**MSMEG_1255 – UvrD/Rep helicase, Mycolicibacterium smegmatis**

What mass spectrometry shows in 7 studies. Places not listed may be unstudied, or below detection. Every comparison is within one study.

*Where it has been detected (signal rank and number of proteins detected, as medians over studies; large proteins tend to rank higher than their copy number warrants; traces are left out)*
- cultured cells; rank 910 of 3200 (6 studies, 580 to 1200)

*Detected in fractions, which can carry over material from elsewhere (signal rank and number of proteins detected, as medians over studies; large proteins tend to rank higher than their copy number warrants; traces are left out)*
- cultured cells, ribosomes; rank 560 of 3100 (1 study)
- cultured cells, soluble fraction; rank 470 of 1600 (1 study)